## CEND1 (Uncharacterized protein) in Cavia porcellus

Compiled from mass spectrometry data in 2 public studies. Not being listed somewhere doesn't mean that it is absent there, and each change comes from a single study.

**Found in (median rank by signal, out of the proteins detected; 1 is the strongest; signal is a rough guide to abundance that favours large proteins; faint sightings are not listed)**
* retina  #1600 of 6600 (1 study)
* sclera  #1900 of 6100 (1 study)
* choroid  #3500 of 6700 (1 study)

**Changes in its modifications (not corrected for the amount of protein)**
* S88 phosphorylation (XP_004999573.1): left ventricle free wall of guinea pig hearts | aortic constriction plus isoproterenol heart failure vs sham control | 1.5-fold higher (n=4)
* T54 phosphorylation (XP_004999573.1): left ventricle free wall of guinea pig hearts | aortic constriction plus isoproterenol heart failure vs sham control | 1.5-fold lower (n=4)
* T54 phosphorylation (XP_004999573.1): left ventricle free wall of guinea pig hearts | SB p38 inhibitor treatment vs no inhibitor, both in aortic constriction plus isoproterenol heart failure | 1.5-fold higher (n=4)